# Whole-cell proteome of wild-type Escherichia coli BW25113 in stationary phase in LB (rows 1–289 of 1734)

Wild-type Escherichia coli K-12 strain BW25113 was grown in LB broth at 37 °C into stationary phase, and whole-cell protein was measured by data-independent acquisition mass spectrometry. The strain served as the reference in a study of the CP4-57 prophage and of ssrA, the gene for tmRNA, which rescues stalled ribosomes through trans-translation.

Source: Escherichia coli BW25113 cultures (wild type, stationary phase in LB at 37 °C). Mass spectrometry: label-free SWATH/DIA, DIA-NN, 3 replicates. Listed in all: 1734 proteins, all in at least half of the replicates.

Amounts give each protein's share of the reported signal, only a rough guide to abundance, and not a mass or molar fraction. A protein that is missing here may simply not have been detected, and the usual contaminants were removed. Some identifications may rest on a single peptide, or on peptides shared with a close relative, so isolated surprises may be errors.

| gene name | name | share (%) |
| --- | --- | --- |
| ompA | Outer membrane protein A | 1.5 |
| aceA | Isocitrate lyase | 1.5 |
| dps | DNA protection during starvation protein | 1.5 |
| yjbJ | UPF0337 protein YjbJ | 1.4 |
| kbp | Potassium binding protein Kbp | 1.4 |
| tnaA | Tryptophanase | 1.3 |
| tufA/tufB | Elongation factor Tu 1 | 1.2 |
| rplL | Large ribosomal subunit protein bL12 | 0.99 |
| groEL | Chaperonin GroEL | 0.98 |
| gadC | Glutamate/gamma-aminobutyrate antiporter | 0.92 |
| gadA/gadB | Glutamate decarboxylase alpha | 0.92 |
| gapA | Glyceraldehyde-3-phosphate dehydrogenase A | 0.89 |
| rplU | Large ribosomal subunit protein bL21 | 0.8 |
| osmC | Peroxiredoxin OsmC | 0.8 |
| pgk | Phosphoglycerate kinase | 0.79 |
| hdeA | Acid stress chaperone HdeA | 0.78 |
| dnaK | Chaperone protein DnaK | 0.75 |
| osmE | Osmotically-inducible putative lipoprotein OsmE | 0.72 |
| crr | PTS system glucose-specific EIIA component | 0.68 |
| ahpC | Alkyl hydroperoxide reductase C | 0.67 |
| ygiW | Protein YgiW | 0.67 |
| hupA | DNA-binding protein HU-alpha | 0.67 |
| rpsA | Small ribosomal subunit protein bS1 | 0.66 |
| hchA | Protein/nucleic acid deglycase 1 | 0.66 |
| groES | Co-chaperonin GroES | 0.63 |
| rplJ | Large ribosomal subunit protein uL10 | 0.62 |
| rpsJ | Small ribosomal subunit protein uS10 | 0.61 |
| rplE | Large ribosomal subunit protein uL5 | 0.61 |
| aceB | Malate synthase A | 0.59 |
| gpmA | 2,3-bisphosphoglycerate-dependent phosphoglycerate mutase | 0.57 |
| rplB | Large ribosomal subunit protein uL2 | 0.56 |
| eno | Enolase | 0.56 |
| rplV | Large ribosomal subunit protein uL22 | 0.55 |
| fbaA | Fructose-bisphosphate aldolase class 2 | 0.55 |
| mdh | Malate dehydrogenase | 0.54 |
| pflB | Formate acetyltransferase 1 | 0.52 |
| fusA | Elongation factor G | 0.52 |
| hdeB | Acid stress chaperone HdeB | 0.5 |
| ecnB | Entericidin B | 0.5 |
| rpsH | Small ribosomal subunit protein uS8 | 0.49 |
| sodB | Superoxide dismutase [Fe] | 0.47 |
| rplX | Large ribosomal subunit protein uL24 | 0.47 |
| hns | DNA-binding protein H-NS | 0.46 |
| slp | Outer membrane protein Slp | 0.46 |
| rpsR | Small ribosomal subunit protein bS18 | 0.46 |
| ybaY | Uncharacterized lipoprotein YbaY | 0.46 |
| rpsQ | Small ribosomal subunit protein uS17 | 0.45 |
| aceE | Pyruvate dehydrogenase E1 component | 0.45 |
| rplF | Large ribosomal subunit protein uL6 | 0.45 |
| rplT | Large ribosomal subunit protein bL20 | 0.44 |
| rpmD | Large ribosomal subunit protein uL30 | 0.44 |
| rpsC | Small ribosomal subunit protein uS3 | 0.43 |
| bfr | Bacterioferritin | 0.42 |
| cspC | Cold shock-like protein CspC | 0.42 |
| rplK | Large ribosomal subunit protein uL11 | 0.41 |
| wrbA | NAD(P)H dehydrogenase (quinone) | 0.41 |
| rplD | Large ribosomal subunit protein uL4 | 0.39 |
| tsf | Elongation factor Ts | 0.39 |
| hupB | DNA-binding protein HU-beta | 0.39 |
| rpsK | Small ribosomal subunit protein uS11 | 0.39 |
| rpsE | Small ribosomal subunit protein uS5 | 0.39 |
| rplI | Large ribosomal subunit protein bL9 | 0.39 |
| osmY | Osmotically-inducible protein Y | 0.38 |
| acpP | Acyl carrier protein | 0.38 |
| rpmB | Large ribosomal subunit protein bL28 | 0.37 |
| rpsP | Small ribosomal subunit protein bS16 | 0.37 |
| ppa | Inorganic pyrophosphatase | 0.37 |
| rplQ | Large ribosomal subunit protein bL17 | 0.36 |
| rpsD | Small ribosomal subunit protein uS4 | 0.36 |
| rpsO | Small ribosomal subunit protein uS15 | 0.36 |
| icd | Isocitrate dehydrogenase [NADP] | 0.36 |
| rpsL | Small ribosomal subunit protein uS12 | 0.35 |
| aldA | Lactaldehyde dehydrogenase | 0.35 |
| katE | Catalase HPII | 0.34 |
| yahK | Aldehyde reductase YahK | 0.34 |
| rpsG | Small ribosomal subunit protein uS7 | 0.34 |
| gltA | Citrate synthase | 0.34 |
| ycaC | Probable hydrolase YcaC | 0.34 |
| rplA | Large ribosomal subunit protein uL1 | 0.34 |
| rpsU | Small ribosomal subunit protein bS21 | 0.33 |
| fabB | 3-oxoacyl-[acyl-carrier-protein] synthase 1 | 0.33 |
| ihfA | Integration host factor subunit alpha | 0.32 |
| yqjD | Uncharacterized protein YqjD | 0.32 |
| ridA | 2-iminobutanoate/2-iminopropanoate deaminase | 0.31 |
| rpsB | Small ribosomal subunit protein uS2 | 0.31 |
| fbaB | Fructose-bisphosphate aldolase class 1 | 0.31 |
| rplO | Large ribosomal subunit protein uL15 | 0.31 |
| sucB | Dihydrolipoyllysine-residue succinyltransferase component of 2-oxoglutarate dehydrogenase complex | 0.3 |
| elaB | Protein ElaB | 0.3 |
| talB | Transaldolase B | 0.3 |
| fabA | 3-hydroxydecanoyl-[acyl-carrier-protein] dehydratase | 0.3 |
| sdhB | Succinate dehydrogenase iron-sulfur subunit | 0.3 |
| rplP | Large ribosomal subunit protein uL16 | 0.3 |
| trxA | Thioredoxin 1 | 0.29 |
| rplC | Large ribosomal subunit protein uL3 | 0.29 |
| atpA | ATP synthase subunit alpha | 0.29 |
| rplS | Large ribosomal subunit protein bL19 | 0.28 |
| tig | Trigger factor | 0.28 |
| rplR | Large ribosomal subunit protein uL18 | 0.27 |
| adhE | Bifunctional aldehyde-alcohol dehydrogenase AdhE | 0.27 |
| rpsT | Small ribosomal subunit protein bS20 | 0.27 |
| lpdA | Dihydrolipoyl dehydrogenase | 0.26 |
| rpsM | Small ribosomal subunit protein uS13 | 0.26 |
| pykF | Pyruvate kinase I | 0.26 |
| acnA | Aconitate hydratase A | 0.26 |
| lysS/lysU | Lysine--tRNA ligase | 0.26 |
| rpsI | Small ribosomal subunit protein uS9 | 0.25 |
| clpB | Chaperone protein ClpB | 0.25 |
| rplN | Large ribosomal subunit protein uL14 | 0.25 |
| tpx | Thiol peroxidase | 0.25 |
| fabI | Enoyl-[acyl-carrier-protein] reductase [NADH] FabI | 0.25 |
| talA | Transaldolase A | 0.24 |
| deoD | Purine nucleoside phosphorylase DeoD-type | 0.24 |
| deoB | Phosphopentomutase | 0.23 |
| pgl | 6-phosphogluconolactonase | 0.23 |
| sucD | Succinate--CoA ligase [ADP-forming] subunit alpha | 0.23 |
| rpsF | Small ribosomal subunit protein bS6 | 0.23 |
| gnd | 6-phosphogluconate dehydrogenase, decarboxylating | 0.23 |
| sodA | Superoxide dismutase [Mn] | 0.23 |
| rpoA | DNA-directed RNA polymerase subunit alpha | 0.23 |
| gadB | Glutamate decarboxylase beta | 0.23 |
| tpiA | Triosephosphate isomerase | 0.22 |
| sucC | Succinate--CoA ligase [ADP-forming] subunit beta | 0.22 |
| yibT | Uncharacterized protein YibT | 0.22 |
| ygaM | Uncharacterized protein YgaM | 0.21 |
| grpE | Protein GrpE | 0.21 |
| yajC | Sec translocon accessory complex subunit YajC | 0.21 |
| arcA | Aerobic respiration control protein ArcA | 0.2 |
| rplM | Large ribosomal subunit protein uL13 | 0.2 |
| raiA | Ribosome-associated inhibitor A | 0.2 |
| pal | Peptidoglycan-associated lipoprotein | 0.2 |
| tabA | Toxin-antitoxin biofilm protein TabA | 0.19 |
| dppA | Dipeptide-binding protein | 0.19 |
| cysK | Cysteine synthase A | 0.19 |
| poxB | Pyruvate dehydrogenase [ubiquinone] | 0.19 |
| uspF | Universal stress protein F | 0.19 |
| ygdI | Uncharacterized lipoprotein YgdI | 0.19 |
| tktA/tktB | Transketolase 1 | 0.18 |
| rplY | Large ribosomal subunit protein bL25 | 0.18 |
| katG | Catalase-peroxidase | 0.18 |
| gatY | D-tagatose-1,6-bisphosphate aldolase subunit GatY | 0.18 |
| tktB | Transketolase 2 | 0.18 |
| grxB | Glutaredoxin 2 | 0.18 |
| pgi | Glucose-6-phosphate isomerase | 0.18 |
| adk | Adenylate kinase | 0.17 |
| ptsI | Phosphoenolpyruvate-protein phosphotransferase | 0.17 |
| gabT | 4-aminobutyrate aminotransferase GabT | 0.17 |
| atpD | ATP synthase subunit beta | 0.17 |
| yghA | Uncharacterized oxidoreductase YghA | 0.17 |
| aspA | Aspartate ammonia-lyase | 0.16 |
| gcvH | Glycine cleavage system H protein | 0.16 |
| mglB | D-galactose/methyl-galactoside binding periplasmic protein MglB | 0.16 |
| rpoB | DNA-directed RNA polymerase subunit beta | 0.16 |
| ybjP | Uncharacterized lipoprotein YbjP | 0.16 |
| acnB | Aconitate hydratase B | 0.16 |
| frr | Ribosome-recycling factor | 0.15 |
| rpmC | Large ribosomal subunit protein uL29 | 0.15 |
| rpmH | Large ribosomal subunit protein bL34 | 0.15 |
| yegP | UPF0339 protein YegP | 0.15 |
| skp | Chaperone protein Skp | 0.15 |
| ybeL | Uncharacterized protein YbeL | 0.15 |
| galU | UTP--glucose-1-phosphate uridylyltransferase | 0.14 |
| rpsS | Small ribosomal subunit protein uS19 | 0.14 |
| hdhA | 7alpha-hydroxysteroid dehydrogenase | 0.14 |
| aldB | Aldehyde dehydrogenase B | 0.14 |
| infB | Translation initiation factor IF-2 | 0.14 |
| trkG/clpB | Trk system potassium uptake protein TrkG | 0.14 |
| lpp | Major outer membrane lipoprotein Lpp | 0.14 |
| aceF | Dihydrolipoyllysine-residue acetyltransferase component of pyruvate dehydrogenase complex | 0.14 |
| sdhA | Succinate dehydrogenase flavoprotein subunit | 0.13 |
| rpoC | DNA-directed RNA polymerase subunit beta' | 0.13 |
| ytfQ | Galactofuranose-binding protein YtfQ | 0.13 |
| cydA | Cytochrome bd-I ubiquinol oxidase subunit 1 | 0.13 |
| sodC | Superoxide dismutase [Cu-Zn] | 0.13 |
| msyB | Acidic protein MsyB | 0.13 |
| ndk | Nucleoside diphosphate kinase | 0.13 |
| pckA | Phosphoenolpyruvate carboxykinase (ATP) | 0.13 |
| lon | Lon protease | 0.13 |
| fabG | 3-oxoacyl-[acyl-carrier-protein] reductase FabG | 0.12 |
| rpmJ | Large ribosomal subunit protein bL36A | 0.12 |
| nagB | Glucosamine-6-phosphate deaminase | 0.12 |
| rbsB | Ribose import binding protein RbsB | 0.12 |
| tcyJ | L-cystine-binding protein TcyJ | 0.12 |
| udp | Uridine phosphorylase | 0.12 |
| luxS | S-ribosylhomocysteine lyase | 0.12 |
| malE | Maltose/maltodextrin-binding periplasmic protein | 0.12 |
| pykA | Pyruvate kinase II | 0.12 |
| ydfG | NADP-dependent 3-hydroxy acid dehydrogenase YdfG | 0.12 |
| sucA | 2-oxoglutarate dehydrogenase E1 component | 0.11 |
| mscL | Large-conductance mechanosensitive channel | 0.11 |
| hldD | ADP-L-glycero-D-manno-heptose-6-epimerase | 0.11 |
| purA | Adenylosuccinate synthetase | 0.11 |
| rraA | Regulator of ribonuclease activity A | 0.11 |
| grxC | Glutaredoxin 3 | 0.11 |
| rpmG | Large ribosomal subunit protein bL33 | 0.11 |
| hslU | ATP-dependent protease ATPase subunit HslU | 0.11 |
| yajQ | Nucleotide-binding protein YajQ | 0.11 |
| glnH | Glutamine-binding periplasmic protein | 0.11 |
| curA | NADPH-dependent curcumin reductase | 0.11 |
| gltI | Glutamate/aspartate import solute-binding protein | 0.11 |
| pepD | Cytosol non-specific dipeptidase | 0.11 |
| ompW | Outer membrane protein W | 0.1 |
| dkgA | Methylglyoxal reductase DkgA | 0.1 |
| cspE | Cold shock-like protein CspE | 0.1 |
| clpP | ATP-dependent Clp protease proteolytic subunit | 0.1 |
| ihfB | Integration host factor subunit beta | 0.1 |
| glyA | Serine hydroxymethyltransferase | 0.1 |
| maoP | Macrodomain Ori protein | 0.1 |
| slyB | Outer membrane lipoprotein SlyB | 0.1 |
| artI | Putative ABC transporter arginine-binding protein 2 | 0.1 |
| htpG | Chaperone protein HtpG | 0.1 |
| yfcZ | UPF0381 protein YfcZ | 0.1 |
| yeaG | Serine/threonine kinase YeaG | 0.1 |
| secB | Protein-export protein SecB | 0.1 |
| oppA | Periplasmic oligopeptide-binding protein OppA | 0.099 |
| speB | Agmatinase | 0.099 |
| sspA | Stringent starvation protein A | 0.097 |
| yaeH | UPF0325 protein YaeH | 0.097 |
| gatA | PTS system galactitol-specific EIIA component | 0.096 |
| rpmI | Large ribosomal subunit protein bL35 | 0.096 |
| ansB | L-asparaginase 2 | 0.096 |
| hinT | Purine nucleoside phosphoramidase | 0.095 |
| pheT | Phenylalanine--tRNA ligase beta subunit | 0.095 |
| yccU | Uncharacterized protein YccU | 0.093 |
| ackA | Acetate kinase | 0.093 |
| lysU | Lysine--tRNA ligase, heat inducible | 0.092 |
| glsA1 | Glutaminase 1 | 0.092 |
| gabD | Succinate-semialdehyde dehydrogenase [NADP(+)] GabD | 0.092 |
| accB | Biotin carboxyl carrier protein of acetyl-CoA carboxylase | 0.091 |
| pnp | Polyribonucleotide nucleotidyltransferase | 0.09 |
| rpiA | Ribose-5-phosphate isomerase A | 0.089 |
| crp | DNA-binding transcriptional dual regulator CRP | 0.089 |
| slyD | FKBP-type peptidyl-prolyl cis-trans isomerase SlyD | 0.089 |
| acs | Acetyl-coenzyme A synthetase | 0.088 |
| ppiB | Peptidyl-prolyl cis-trans isomerase B | 0.086 |
| yjbR | Uncharacterized protein YjbR | 0.085 |
| dadA | D-amino acid dehydrogenase | 0.085 |
| uspA | Universal stress protein A | 0.085 |
| mreB | Cell shape-determining protein MreB | 0.083 |
| pepN | Aminopeptidase N | 0.082 |
| cpxR | Transcriptional regulatory protein CpxR | 0.081 |
| gmhA | Phosphoheptose isomerase | 0.081 |
| ettA | Energy-dependent translational throttle protein EttA | 0.08 |
| ynhG | Probable L,D-transpeptidase YnhG | 0.08 |
| yccJ | Uncharacterized protein YccJ | 0.079 |
| minD | Septum site-determining protein MinD | 0.079 |
| mlaC | Intermembrane phospholipid transport system binding protein MlaC | 0.078 |
| rpmE | Large ribosomal subunit protein bL31 | 0.078 |
| atpF | ATP synthase subunit b | 0.078 |
| yajO | 1-deoxyxylulose-5-phosphate synthase YajO | 0.077 |
| ompC | Outer membrane porin C | 0.077 |
| nusG | Transcription termination/antitermination protein NusG | 0.076 |
| grcA | Autonomous glycyl radical cofactor | 0.076 |
| glyS | Glycine--tRNA ligase beta subunit | 0.076 |
| dapD | 2,3,4,5-tetrahydropyridine-2,6-dicarboxylate N-succinyltransferase | 0.076 |
| putA | Bifunctional protein PutA | 0.076 |
| cysQ | 3'(2'),5'-bisphosphate nucleotidase CysQ | 0.076 |
| atpG | ATP synthase gamma chain | 0.075 |
| hpf | Ribosome hibernation promoting factor | 0.075 |
| gatB | PTS system galactitol-specific EIIB component | 0.075 |
| sbmC | DNA gyrase inhibitor | 0.075 |
| agp | Glucose-1-phosphatase | 0.075 |
| dsbA | Thiol:disulfide interchange protein DsbA | 0.075 |
| ydfZ | Putative selenoprotein YdfZ | 0.075 |
| ivy | Inhibitor of vertebrate lysozyme | 0.074 |
| aspS | Aspartate--tRNA ligase | 0.074 |
| grxD | Glutaredoxin 4 | 0.074 |
| fabD | Malonyl CoA-acyl carrier protein transacylase | 0.074 |
| guaB | Inosine-5'-monophosphate dehydrogenase | 0.073 |
| fkpA | FKBP-type peptidyl-prolyl cis-trans isomerase FkpA | 0.073 |
| sseA | 3-mercaptopyruvate sulfurtransferase | 0.073 |
| atpE | ATP synthase subunit c | 0.072 |
| yfbU | UPF0304 protein YfbU | 0.072 |
| prlC | Oligopeptidase A | 0.072 |
| gpt | Xanthine-guanine phosphoribosyltransferase | 0.072 |
| deoC | Deoxyribose-phosphate aldolase | 0.071 |
| pfkB | ATP-dependent 6-phosphofructokinase isozyme 2 | 0.071 |
| kbl | 2-amino-3-ketobutyrate coenzyme A ligase | 0.071 |
| fabZ | 3-hydroxyacyl-[acyl-carrier-protein] dehydratase FabZ | 0.071 |
| rpsN | Small ribosomal subunit protein uS14 | 0.07 |
| fumC | Fumarate hydratase class II | 0.07 |
| potD | Spermidine/putrescine-binding periplasmic protein | 0.07 |
| infC | Translation initiation factor IF-3 | 0.069 |
| ompR | DNA-binding dual transcriptional regulator OmpR | 0.069 |
| pta | Phosphate acetyltransferase | 0.069 |
| yghU | Disulfide-bond oxidoreductase YghU | 0.068 |
| atpH | ATP synthase subunit delta | 0.068 |
| glaH | Glutarate 2-hydroxylase | 0.067 |
| infA | Translation initiation factor IF-1 | 0.067 |

Starvation and stationary-phase proteins rank near the top, including the DNA-protecting ferritin Dps, the peroxiredoxin OsmC, the acid chaperones HdeA and HdeB, and the glyoxylate-shunt enzymes isocitrate lyase and malate synthase. Tryptophanase is also prominent, as expected when cells in LB run out of preferred carbon sources and break down amino acids.